Bacillus subtilis ctaC Cytochrome c oxidase subunit 2

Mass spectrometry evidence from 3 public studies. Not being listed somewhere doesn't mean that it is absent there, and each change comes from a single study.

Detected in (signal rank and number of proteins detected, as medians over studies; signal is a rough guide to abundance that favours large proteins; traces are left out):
* cultured cells  #970 of 1900 (2 studies, 770 to 1200)
* pellicle biofilm  #1400 of 2500 (1 study)

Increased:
* Bacillus subtilis 168 cells grown in LB; transition phase vs late exponential phase, wild type: quantified only in WT transition (n=4)
* pellicle biofilm of Bacillus subtilis NCIB 3610; 32 h vs 8 h of biofilm growth: 2.9x (n=3)